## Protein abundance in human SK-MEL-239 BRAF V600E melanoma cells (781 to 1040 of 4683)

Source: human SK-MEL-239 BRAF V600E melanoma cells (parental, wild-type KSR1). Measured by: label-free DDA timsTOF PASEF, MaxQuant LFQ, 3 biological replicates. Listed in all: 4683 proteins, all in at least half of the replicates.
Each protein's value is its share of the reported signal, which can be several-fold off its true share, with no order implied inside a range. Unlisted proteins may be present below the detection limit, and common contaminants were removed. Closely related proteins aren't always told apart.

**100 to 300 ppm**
gene name	accession
ABCD3	P28288
ABCF1	Q8NE71
ABCF2	Q9UG63
ACADM	P11310
ACSL1	P33121
ACTL6A	O96019
ADH5	P11766
ADSL	P30566
AHCYL1	O43865
AIMP1	Q12904
APBB1	O00213
API5	Q9BZZ5
ARHGAP1	Q07960
ARPC3	O15145
ARPC4	P59998
ATAD3A	Q9NVI7
ATIC	P31939
ATP2A2	P16615
ATP5PF	P18859
ATP6V1C1	P21283
ATP6V1E1	P36543
ATXN2L	Q8WWM7
BCLAF1	Q9NYF8
BDH1	Q02338
BLVRB	P30043
BOP1	Q14137
BZW2	Q9Y6E2
CAP2	P40123
CAT	P04040
CBFB	Q13951
CD59	P13987
CD81	P60033
CD9	P21926
CDC20	Q12834
CEMIP2	Q9UHN6
CHCHD3	Q9NX63
CHD4	Q14839
CKB	P12277
CKS2	P33552
COPB2	P35606
COPE	O14579
COPG1	Q9Y678
COPS4	Q9BT78
COPS7A	Q9UBW8
COPS8	Q99627
COTL1	Q14019
CPNE1	Q99829
CPNE2	Q96FN4
CPOX	P36551
CSNK2A2	P19784
CSRP1	P21291
CUL3	Q13618
CYC1	P08574
DARS1	P14868
DAZAP1	Q96EP5
DBNL	Q9UJU6
DCTN2	Q13561
DDX39A	O00148
DEK	P35659
DENR	O43583
DKC1	O60832
DNMT1	P26358
DPP3	Q9NY33
DUT	P33316
DYNLRB1	Q9NP97
ECH1	Q13011
ECHS1	P30084
EDF1	O60869
EEF1E1	O43324
EFTUD2	Q15029
EHD1	Q9H4M9
EIF2A	Q9BY44
EIF3E	P60228
EIF3F	O00303
EIF4B	P23588
EIF5B	O60841
ELP1	O95163
ETFA	P13804
EXOSC3	Q9NQT5
FADD	Q13158
FBL	P22087
FDPS	P14324
FKBP3	Q00688
G3BP2	Q9UN86
GAPDHS	O14556
GDI1	P31150
GET3	O43681
GIGYF2	Q6Y7W6
GNAI2	P04899
GNS	P15586
GTF2I	P78347
GTPBP4	Q9BZE4
HACD3	Q9P035
HDAC2	Q92769
HEXB	P07686
HEXIM1	O94992
HNRNPUL1	Q9BUJ2
IDI1	Q13907
IGF2BP3	O00425
IPO9	Q96P70
ISOC2	Q96AB3
ITGA6	P23229
KNTC1	P50748
KPNA3	O00505
LAMB2	P55268
LETM1	O95202
LSM2	Q9Y333
LSM4	Q9Y4Z0
LUC7L2	Q9Y383
M6PR	P20645
MAP2K2	P36507
MAPK1	P28482
MAT2A	P31153
MCM2	P49736
MCM5	P33992
METAP2	P50579
METTL2B	Q6P1Q9
MFN2	O95140
MGST3	O14880
MKI67	P46013
MRTO4	Q9UKD2
MTCH2	Q9Y6C9
MTX2	O75431
MUC16	Q8WXI7
MYBBP1A	Q9BQG0
NDUFA13	Q9P0J0
NDUFA5	Q16718
NDUFA9	Q16795
NDUFS8	O00217
NHP2	Q9NX24
NIBAN1	Q9BZQ8
NNT	Q13423
NOMO1	Q15155
NOP56	O00567
NPEPPS	P55786
NPM3	O75607
NSDHL	Q15738
NSUN2	Q08J23
NT5DC1	Q5TFE4
NUDT21	O43809
NUP205	Q92621
NUP93	Q8N1F7
NXF1	Q9UBU9
OLA1	Q9NTK5
P3H1	Q32P28
P4HA2	O15460
PAFAH1B3	Q15102
PCNP	Q8WW12
PEPD	P12955
PES1	O00541
PFAS	O15067
PFKM	P08237
PICALM	Q13492
PJA2	O43164
PLOD1	Q02809
PLS3	P13797
POFUT1	Q9H488
POLDIP3	Q9BY77
POLE3	Q9NRF9
POLR2A	P24928
POLR2C	P19387
POR	P16435
PPIL1	Q9Y3C6
PPM1G	O15355
PPP1R14B	Q96C90
PPT1	P50897
PQBP1	O60828
PRKAR2A	P13861
PRKRA	O75569
PRMT5	O14744
PSMA3	P25788
PSMB5	P28074
PSMB6	P28072
PSMB7	Q99436
PSMD1	Q99460
PSMD12	O00232
PSMD13	Q9UNM6
PSMD3	O43242
PSMD4	P55036
PSPC1	Q8WXF1
PTGR1	Q14914
QARS1	P47897
QKI	Q96PU8
RAB11B/RAB11A	Q15907
RAB1B	Q9H0U4
RAB2A	P61019
RAB32	Q13637
RBM39	Q14498
RBX1	P62877
RCC1	P18754
RCN1	Q15293
RNMT	O43148
RNPS1	Q15287
RPA2	P15927
RPL34	P49207
RPL39P5/RPL39	Q59GN2
RTKN	Q9BST9
RTRAF	Q9Y224
RUVBL2	Q9Y230
SAFB	Q15424
SBDS	Q9Y3A5
SEC11A	P67812
SEC23B	Q15437
SEC61A1/SEC61A2	P61619
SEC63	Q9UGP8
SEPTIN10	Q9P0V9
SEPTIN2	Q15019
SF1	Q15637
SF3A2	Q15428
SFXN1	Q9H9B4
SGTA	O43765
SH3GL1	Q99961
SHMT2	P34897
SKIC8	Q9GZS3
SLC25A15	Q9Y619
SLC5A4	Q9NY91
SMC3	Q9UQE7
SMS	P52788
SMU1	Q2TAY7
SNRNP70	P08621
SNX12	Q9UMY4
SON	P18583
SPARC	P09486
SPTBN1	Q01082
SRI	P30626
SRP68	Q9UHB9
SRRM1	Q8IYB3
SRSF9	Q13242
SSR4	P51571
STXBP1	P61764
SUCLG1	P53597
TMCO1	Q9UM00
TPD52	P55327
TPD52L2	O43399
TPR	P12270
TRA2B	P62995
TRAP1	Q12931
TRIP6	Q15654
TRMT112	Q9UI30
TSN	Q15631
TTLL12	Q14166
TUBB4A	P04350
TUBGCP3	Q96CW5
TXNRD1	Q16881
TYMS	P04818
UBE2V2	Q15819
UBQLN4	Q9NRR5
UBR4	Q5T4S7
UFD1	Q92890
UFM1	P61960
UQCRB	P14927
UQCRC2	P22695
UROD	P06132
VAPB	O95292
VARS1	P26640
XRN2	Q9H0D6
YARS1	P54577
YIF1B	Q5BJH7
ZFYVE16	Q7Z3T8
ZNF326	Q5BKZ1